# BT_2759 – DUF2795 domain-containing protein, Bacteroides thetaiotaomicron

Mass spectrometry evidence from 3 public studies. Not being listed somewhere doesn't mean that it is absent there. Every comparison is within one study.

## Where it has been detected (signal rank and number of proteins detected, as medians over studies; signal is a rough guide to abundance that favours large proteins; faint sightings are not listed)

• cultured cells (Bacteroides thetaiotaomicron with Agathobacter rectalis)	rank 150 of 2000 (1 study)
• cultured cells	rank 430 of 1900 (3 studies, 130 to 960)

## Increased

• egg-white protein vs glucose as sole carbon source, in Bacteroides thetaiotaomicron VPI-5482 cultures in minimal medium: 2.2-fold (n=3)
• mucin vs glucose as sole carbon source, in Bacteroides thetaiotaomicron VPI-5482 cultures in minimal medium: 2-fold (n=3)
• soy protein vs glucose as sole carbon source, in Bacteroides thetaiotaomicron VPI-5482 cultures in minimal medium: 2-fold (n=3)